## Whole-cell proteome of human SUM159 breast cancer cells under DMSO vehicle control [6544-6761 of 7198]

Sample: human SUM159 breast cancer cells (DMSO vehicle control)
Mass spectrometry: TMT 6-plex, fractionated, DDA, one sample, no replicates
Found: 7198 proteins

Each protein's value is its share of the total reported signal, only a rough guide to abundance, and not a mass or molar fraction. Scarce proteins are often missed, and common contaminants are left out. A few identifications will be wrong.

6544. SLC12A9 – Solute carrier family 12 member 9 [Q9BXP2]	6.2 ppm
6545. AKTIP – AKT-interacting protein [Q9H8T0]	6.2 ppm
6546. TUFT1 – Tuftelin [Q9NNX1]	6.2 ppm
6547. BTN3A3 – Butyrophilin subfamily 3 member A3 [O00478]	6.2 ppm
6548. SIRT6 – NAD-dependent protein deacylase sirtuin-6 [Q8N6T7]	6.2 ppm
6549. DCAF10 – DDB1- and CUL4-associated factor 10 [Q5QP82]	6.2 ppm
6550. TAPBP – Tapasin [A0A0A0MSV9]	6.1 ppm
6551. HOMER1 – Homer protein homolog 1 [Q86YM7]	6.1 ppm
6552. EHD3 – EH domain-containing protein 3 [Q9NZN3]	6.1 ppm
6553. CCDC178 – Coiled-coil domain-containing protein 178 [F8W7A7]	6.1 ppm
6554. MYH16 – Putative uncharacterized protein MYH16 [Q9H6N6]	6.1 ppm
6555. PDXP – Chronophin [Q96GD0]	6.1 ppm
6556. TMEM168 – Transmembrane protein 168 [Q9H0V1]	6.1 ppm
6557. ASAP3 – Arf-GAP with SH3 domain, ANK repeat and PH domain-containing protein 3 [Q8TDY4]	6.1 ppm
6558. NDUFAF6 – NADH dehydrogenase (ubiquinone) complex I, assembly factor 6 [Q330K2]	6.1 ppm
6559. NFYA – Nuclear transcription factor Y subunit alpha [P23511]	6.1 ppm
6560. WHAMM – WASP homolog-associated protein with actin, membranes and microtubules [Q8TF30]	6.1 ppm
6561. STAC2 – SH3 and cysteine-rich domain-containing protein 2 [Q6ZMT1]	6.1 ppm
6562. RAB11FIP2 – Rab11 family-interacting protein 2 [Q7L804]	6.1 ppm
6563. GINM1 – Glycoprotein integral membrane protein 1 [Q9NU53]	6.1 ppm
6564. TBC1D14 – TBC1 domain family member 14 [Q9P2M4]	6.1 ppm
6565. PCOLCE – Procollagen C-endopeptidase enhancer 1 [Q15113]	6.1 ppm
6566. FASTKD3 – FAST kinase domain-containing protein 3, mitochondrial [Q14CZ7]	6.1 ppm
6567. TRPM1 – Transient receptor potential cation channel subfamily M member 1 [A0A0G2JN34]	6 ppm
6568. GXYLT1 – Glucoside xylosyltransferase 1 [Q4G148]	6 ppm
6569. UBASH3B – Ubiquitin-associated and SH3 domain-containing protein B [Q8TF42]	6 ppm
6570. FGFR1OP2 – FGFR1 oncogene partner 2 [Q9NVK5]	6 ppm
6571. CDCA7L – Cell division cycle-associated 7-like protein [Q96GN5]	6 ppm
6572. CHMP4C – Charged multivesicular body protein 4c [Q96CF2]	6 ppm
6573. BNC1 – Zinc finger protein basonuclin-1 [Q01954]	6 ppm
6574. TP63 – Tumor protein 63 [Q9H3D4]	6 ppm
6575. CUL7 – Cullin-7 [Q14999]	6 ppm
6576. SLC39A8 – Metal cation symporter ZIP8 [Q9C0K1]	6 ppm
6577. DEPDC1 – DEP domain-containing protein 1A [Q5TB30]	6 ppm
6578. GAN – Gigaxonin [Q9H2C0]	6 ppm
6579. SH3BP2 – SH3 domain-binding protein 2 [P78314]	5.9 ppm
6580. GAMT – Guanidinoacetate N-methyltransferase [Q14353]	5.9 ppm
6581. RTTN – Rotatin [Q86VV8]	5.9 ppm
6582. PBXIP1 – Pre-B-cell leukemia transcription factor-interacting protein 1 [Q96AQ6]	5.9 ppm
6583. RRM2B – Ribonucleoside-diphosphate reductase subunit M2 B [Q7LG56]	5.9 ppm
6584. PBX2 – Pre-B-cell leukemia transcription factor 2 [P40425]	5.9 ppm
6585. PHF10 – PHD finger protein 10 [Q8WUB8]	5.9 ppm
6586. ITGB1BP1 – Integrin beta-1-binding protein 1 [O14713]	5.9 ppm
6587. TAPBPL – Tapasin-related protein [Q9BX59]	5.9 ppm
6588. TIMP3 – Metalloproteinase inhibitor 3 [P35625]	5.9 ppm
6589. ZNF174 – Zinc finger protein 174 [Q15697]	5.9 ppm
6590. PEX12 – Peroxisome assembly protein 12 [O00623]	5.9 ppm
6591. PRR3 – Proline-rich protein 3 [P79522]	5.9 ppm
6592. STMN3 – Stathmin-3 [A0A0J9YW36]	5.9 ppm
6593. TRMT44 – Probable tRNA (uracil-O(2)-)-methyltransferase [Q8IYL2]	5.9 ppm
6594. TGFBR2 – TGF-beta receptor type-2 [P37173]	5.9 ppm
6595. DEPDC1B – DEP domain-containing protein 1B [Q8WUY9]	5.9 ppm
6596. MSL3 – MSL complex subunit 3 [Q8N5Y2]	5.9 ppm
6597. CIAO3 – Cytosolic iron-sulfur assembly component 3 [Q9H6Q4]	5.8 ppm
6598. SAC3D1 – SAC3 domain-containing protein 1 [A6NKF1]	5.8 ppm
6599. SPEG – Striated muscle preferentially expressed protein kinase [Q15772]	5.8 ppm
6600. LCMT2 – tRNA wybutosine-synthesizing protein 4 [O60294]	5.8 ppm
6601. ZFP1 – Zinc finger protein 1 homolog [Q6P2D0]	5.8 ppm
6602. A0A1B0GUL7 – Uncharacterized protein	5.8 ppm
6603. DDX19B – ATP-dependent RNA helicase DDX19B [H3BQK0]	5.8 ppm
6604. CYB561A3 – Lysosomal membrane ascorbate-dependent ferrireductase CYB561A3 [Q8NBI2]	5.8 ppm
6605. ZFAND2B – AN1-type zinc finger protein 2B [Q8WV99]	5.8 ppm
6606. PANK3 – Pantothenate kinase 3 [Q9H999]	5.8 ppm
6607. CABLES1 – CDK5 and ABL1 enzyme substrate 1 [Q8TDN4]	5.8 ppm
6608. RWDD2B – RWD domain-containing protein 2B [P57060]	5.8 ppm
6609. PLSCR1 – Phospholipid scramblase 1 [O15162]	5.8 ppm
6610. PRIMPOL – DNA-directed primase/polymerase protein [Q96LW4]	5.8 ppm
6611. PRKD3 – Serine/threonine-protein kinase D3 [O94806]	5.8 ppm
6612. FXN – Frataxin, mitochondrial [Q16595]	5.8 ppm
6613. FLYWCH1 – FLYWCH-type zinc finger-containing protein 1 [Q4VC44]	5.8 ppm
6614. FN3K – Fructosamine-3-kinase [Q9H479]	5.8 ppm
6615. EXO1 – Exonuclease 1 [Q9UQ84]	5.8 ppm
6616. LLGL2 – LLGL scribble cell polarity complex component 2 [Q6P1M3]	5.8 ppm
6617. JCAD – Junctional cadherin 5-associated protein [Q9P266]	5.7 ppm
6618. ITPKC – Inositol-trisphosphate 3-kinase C [Q96DU7]	5.7 ppm
6619. NECAP2 – Adaptin ear-binding coat-associated protein 2 [Q9NVZ3]	5.7 ppm
6620. PCGF6 – Polycomb group RING finger protein 6 [Q9BYE7]	5.7 ppm
6621. DOCK2 – Dedicator of cytokinesis protein 2 [Q92608]	5.7 ppm
6622. FOXJ2 – Forkhead box protein J2 [Q9P0K8]	5.7 ppm
6623. PLSCR3 – Phospholipid scramblase 3 [Q9NRY6]	5.7 ppm
6624. PWWP2A – PWWP domain-containing protein 2A [Q96N64]	5.6 ppm
6625. HSPA2 – Heat shock-related 70 kDa protein 2 [P54652]	5.6 ppm
6626. RUNDC1 – RUN domain-containing protein 1 [Q96C34]	5.6 ppm
6627. KIF24 – Kinesin-like protein KIF24 [Q5T7B8]	5.6 ppm
6628. DGAT1 – Diacylglycerol O-acyltransferase 1 [O75907]	5.6 ppm
6629. SELENOM – Selenoprotein M [Q8WWX9]	5.6 ppm
6630. KCTD9 – BTB/POZ domain-containing protein KCTD9 [Q7L273]	5.6 ppm
6631. ENPP2 – Autotaxin [Q13822]	5.6 ppm
6632. ALG11 – GDP-Man:Man(3)GlcNAc(2)-PP-Dol alpha-1,2-mannosyltransferase [Q2TAA5]	5.5 ppm
6633. FANCG – Fanconi anemia group G protein [O15287]	5.5 ppm
6634. CRYL1 – Lambda-crystallin homolog [Q9Y2S2]	5.5 ppm
6635. DHRS3 – Short-chain dehydrogenase/reductase 3 [O75911]	5.5 ppm
6636. FTL – Ferritin light chain [P02792]	5.5 ppm
6637. PEX2 – Peroxisome biogenesis factor 2 [P28328]	5.5 ppm
6638. PRDM15 – PR domain zinc finger protein 15 [P57071]	5.5 ppm
6639. PATJ – InaD-like protein [Q8NI35]	5.5 ppm
6640. RGS3 – Regulator of G-protein signaling 3 [P49796]	5.5 ppm
6641. BCL2L12 – Bcl-2-like protein 12 [Q9HB09]	5.5 ppm
6642. NOCT – Nocturnin [Q9UK39]	5.5 ppm
6643. MED7 – Mediator of RNA polymerase II transcription subunit 7 [O43513]	5.5 ppm
6644. PECR – Peroxisomal trans-2-enoyl-CoA reductase [Q9BY49]	5.5 ppm
6645. N4BP2 – NEDD4-binding protein 2 [Q86UW6]	5.5 ppm
6646. RFX7 – DNA-binding protein RFX7 [Q2KHR2]	5.5 ppm
6647. NAAA – N-acylethanolamine-hydrolyzing acid amidase [Q02083]	5.4 ppm
6648. WDR19 – WD repeat-containing protein 19 [Q8NEZ3]	5.4 ppm
6649. NARF – Nuclear prelamin A recognition factor [A0A088AWN8]	5.4 ppm
6650. TBX18 – T-box transcription factor TBX18 [O95935]	5.4 ppm
6651. DENND10 – DENN domain-containing protein 10 [Q8TCE6]	5.4 ppm
6652. APBA2 – Amyloid-beta A4 precursor protein-binding family A member 2 [Q99767]	5.4 ppm
6653. MGLL – Monoglyceride lipase [A0A0C4DFN3]	5.4 ppm
6654. GNAL – Guanine nucleotide-binding protein G(olf) subunit alpha [P38405]	5.4 ppm
6655. ATXN7L2 – Ataxin-7-like protein 2 [Q5T6C5]	5.4 ppm
6656. UNC93B1 – Protein unc-93 homolog B1 [Q9H1C4]	5.4 ppm
6657. LYSMD3 – LysM and putative peptidoglycan-binding domain-containing protein 3 [Q7Z3D4]	5.3 ppm
6658. ERBB2 – Receptor tyrosine-protein kinase erbB-2 [P04626]	5.3 ppm
6659. RHBDF1 – Inactive rhomboid protein 1 [Q96CC6]	5.3 ppm
6660. MAP3K3 – Mitogen-activated protein kinase kinase kinase 3 [Q99759]	5.3 ppm
6661. DYNC2LI1 – Cytoplasmic dynein 2 light intermediate chain 1 [Q8TCX1]	5.3 ppm
6662. ALKBH1 – Nucleic acid dioxygenase ALKBH1 [Q13686]	5.3 ppm
6663. SNUPN – Snurportin-1 [O95149]	5.3 ppm
6664. TRPM7 – Transient receptor potential cation channel subfamily M member 7 [Q96QT4]	5.3 ppm
6665. SLC25A36 – Solute carrier family 25 member 36 [Q96CQ1]	5.3 ppm
6666. AFDN – Afadin [P55196]	5.3 ppm
6667. PLAU – Urokinase-type plasminogen activator [P00749]	5.3 ppm
6668. BIRC3 – Baculoviral IAP repeat-containing protein 3 [Q13489]	5.3 ppm
6669. MARCHF5 – E3 ubiquitin-protein ligase MARCHF5 [Q9NX47]	5.3 ppm
6670. THEMIS2 – Protein THEMIS2 [Q5TEJ8]	5.3 ppm
6671. TAF5 – Transcription initiation factor TFIID subunit 5 [Q15542]	5.2 ppm
6672. SIRT7 – NAD-dependent protein deacetylase sirtuin-7 [Q9NRC8]	5.2 ppm
6673. AGO3 – Protein argonaute-3 [Q9H9G7]	5.2 ppm
6674. SUPT3H – Transcription initiation protein SPT3 homolog [O75486]	5.2 ppm
6675. SMCR7L – Mitochondrial dynamics protein MID51 [B0QY95]	5.2 ppm
6676. STX16-NPEPL1 – STX16-NPEPL1 readthrough (NMD candidate) [H3BU86]	5.2 ppm
6677. PKLR – Pyruvate kinase PKLR [P30613]	5.2 ppm
6678. STIL – SCL-interrupting locus protein [Q15468]	5.2 ppm
6679. HIVEP1 – Zinc finger protein 40 [P15822]	5.2 ppm
6680. DAD1 – Dolichyl-diphosphooligosaccharide--protein glycosyltransferase subunit DAD1 [P61803]	5.2 ppm
6681. COMMD8 – COMM domain-containing protein 8 [Q9NX08]	5.2 ppm
6682. DET1 – DET1 homolog [Q7L5Y6]	5.2 ppm
6683. APOBEC3F – DNA dC->dU-editing enzyme APOBEC-3F [Q8IUX4]	5.2 ppm
6684. CDCA4 – Cell division cycle-associated protein 4 [Q9BXL8]	5.1 ppm
6685. ALG3 – Dol-P-Man:Man(5)GlcNAc(2)-PP-Dol alpha-1,3-mannosyltransferase [Q92685]	5.1 ppm
6686. CCSAP – Centriole, cilia and spindle-associated protein [Q6IQ19]	5.1 ppm
6687. PRMT6 – Protein arginine N-methyltransferase 6 [Q96LA8]	5.1 ppm
6688. TNK2 – Activated CDC42 kinase 1 [C9J1X3]	5.1 ppm
6689. RNPC3 – RNA-binding region-containing protein 3 [Q96LT9]	5.1 ppm
6690. PDCD7 – Programmed cell death protein 7 [Q8N8D1]	5.1 ppm
6691. TBC1D25 – TBC1 domain family member 25 [Q3MII6]	5.1 ppm
6692. NRF1 – Nuclear respiratory factor 1 [Q16656]	5.1 ppm
6693. IFT27 – Intraflagellar transport protein 27 homolog [Q9BW83]	5.1 ppm
6694. FNIP1 – Folliculin-interacting protein 1 [Q8TF40]	5.1 ppm
6695. AHCYL2 – Adenosylhomocysteinase 3 [Q96HN2]	5.1 ppm
6696. GORASP1 – Golgi reassembly-stacking protein 1 [Q9BQQ3]	5.1 ppm
6697. RAPGEF1 – Rap guanine nucleotide exchange factor 1 [Q13905]	5.1 ppm
6698. IP6K1 – Inositol hexakisphosphate kinase 1 [Q92551]	5.1 ppm
6699. CADM3 – Cell adhesion molecule 3 [Q8N126]	5 ppm
6700. ADCY6 – Adenylate cyclase type 6 [O43306]	5 ppm
6701. MTMR3 – Phosphatidylinositol-3,5-bisphosphate 3-phosphatase MTMR3 [Q13615]	5 ppm
6702. SLC9A9 – Sodium/hydrogen exchanger 9 [Q8IVB4]	5 ppm
6703. SELENOO – Protein adenylyltransferase SelO, mitochondrial [Q9BVL4]	5 ppm
6704. GGT5 – Glutathione hydrolase 5 proenzyme [P36269]	5 ppm
6705. HMGCR – 3-hydroxy-3-methylglutaryl-coenzyme A reductase [P04035]	5 ppm
6706. C15orf41 – CDAN1-interacting nuclease 1 [H3BS01]	5 ppm
6707. FBLL1 – RNA 2'-O-methyltransferase FBLL1 [A6NHQ2]	5 ppm
6708. PHF1 – PHD finger protein 1 [O43189]	5 ppm
6709. CYP4F11 – Cytochrome P450 4F11 [Q9HBI6]	5 ppm
6710. RAB27B – Ras-related protein Rab-27B [O00194]	5 ppm
6711. CEP57 – Centrosomal protein of 57 kDa [Q86XR8]	5 ppm
6712. SLC25A40 – Mitochondrial glutathione transporter SLC25A40 [Q8TBP6]	5 ppm
6713. ARHGAP26 – Rho GTPase-activating protein 26 [Q9UNA1]	4.9 ppm
6714. TENT2 – Poly(A) RNA polymerase GLD2 [Q6PIY7]	4.9 ppm
6715. CLCN6 – H(+)/Cl(-) exchange transporter 6 [P51797]	4.9 ppm
6716. ACAD10 – Acyl-CoA dehydrogenase family member 10 [Q6JQN1]	4.9 ppm
6717. AES – Amino-terminal enhancer of split [K7ELE3]	4.9 ppm
6718. ABI3BP – Target of Nesh-SH3 [D3YTG3]	4.9 ppm
6719. UBE2F – NEDD8-conjugating enzyme UBE2F [Q969M7]	4.9 ppm
6720. MMS22L – Protein MMS22-like [Q6ZRQ5]	4.9 ppm
6721. ZBTB10 – Zinc finger and BTB domain-containing protein 10 [Q96DT7]	4.8 ppm
6722. SLC25A17 – Peroxisomal membrane protein PMP34 [O43808]	4.8 ppm
6723. KDM5B – Lysine-specific demethylase 5B [Q9UGL1]	4.8 ppm
6724. TMEM245 – Transmembrane protein 245 [Q9H330]	4.8 ppm
6725. COX6A1 – Cytochrome c oxidase subunit 6A1, mitochondrial [P12074]	4.8 ppm
6726. FEZ2 – Fasciculation and elongation protein zeta-2 [Q9UHY8]	4.8 ppm
6727. RAB3IL1 – Guanine nucleotide exchange factor for Rab-3A [Q8TBN0]	4.8 ppm
6728. SYNE3 – Nesprin-3 [Q6ZMZ3]	4.8 ppm
6729. MYO10 – Unconventional myosin-X [A0A0A0MQX1]	4.8 ppm
6730. CCDC77 – Coiled-coil domain-containing protein 77 [Q9BR77]	4.8 ppm
6731. KDM4B – Lysine-specific demethylase 4B [F5GX28]	4.8 ppm
6732. FBXL8 – F-box/LRR-repeat protein 8 [Q96CD0]	4.7 ppm
6733. SLC35A1 – CMP-sialic acid transporter [P78382]	4.7 ppm
6734. PDSS1 – All trans-polyprenyl-diphosphate synthase PDSS1 [Q5T2R2]	4.7 ppm
6735. FBXL6 – F-box/LRR-repeat protein 6 [Q8N531]	4.7 ppm
6736. TTC8 – Tetratricopeptide repeat protein 8 [Q8TAM2]	4.7 ppm
6737. SMURF1 – E3 ubiquitin-protein ligase SMURF1 [Q9HCE7]	4.7 ppm
6738. CHD6 – Chromodomain-helicase-DNA-binding protein 6 [Q8TD26]	4.7 ppm
6739. ZBTB1 – Zinc finger and BTB domain-containing protein 1 [Q9Y2K1]	4.7 ppm
6740. FGD1 – FYVE, RhoGEF and PH domain-containing protein 1 [P98174]	4.7 ppm
6741. HSP90AB2P – Putative heat shock protein HSP 90-beta 2 [Q58FF8]	4.7 ppm
6742. UBAC2 – Ubiquitin-associated domain-containing protein 2 [Q8NBM4]	4.7 ppm
6743. CD33 – Myeloid cell surface antigen CD33 [P20138]	4.7 ppm
6744. CAMK1 – Calcium/calmodulin-dependent protein kinase type 1 [Q14012]	4.7 ppm
6745. SLC6A9 – Sodium- and chloride-dependent glycine transporter 1 [P48067]	4.7 ppm
6746. MTUS1 – Microtubule-associated tumor suppressor 1 [Q9ULD2]	4.7 ppm
6747. EFCAB14 – EF-hand calcium-binding domain-containing protein 14 [O75071]	4.7 ppm
6748. MRPS33 – Small ribosomal subunit protein mS33 [Q9Y291]	4.7 ppm
6749. BLTP2 – Bridge-like lipid transfer protein family member 2 [Q14667]	4.6 ppm
6750. MT1B – Metallothionein-1B [P07438]	4.6 ppm
6751. RTEL1-TNFRSF6B – Regulator of telomere elongation helicase 1 [F6WH68]	4.6 ppm
6752. DERL2 – Derlin-2 [Q9GZP9]	4.6 ppm
6753. GDPGP1 – GDP-D-glucose phosphorylase 1 [Q6ZNW5]	4.6 ppm
6754. WIPF2 – WAS/WASL-interacting protein family member 2 [Q8TF74]	4.6 ppm
6755. REPIN1 – DNA-binding protein REPIN1 [Q9BWE0]	4.6 ppm
6756. UBOX5 – RING finger protein 37 [O94941]	4.6 ppm
6757. GANC – Neutral alpha-glucosidase C [Q8TET4]	4.6 ppm
6758. RPS10P5 – Putative ribosomal protein eS10-like [Q9NQ39]	4.6 ppm
6759. COL16A1 – Collagen alpha-1(XVI) chain [Q07092]	4.6 ppm
6760. ZNF766 – Zinc finger protein 766 [G3XAE0]	4.6 ppm
6761. CBLL1 – E3 ubiquitin-protein ligase Hakai [Q75N03]	4.6 ppm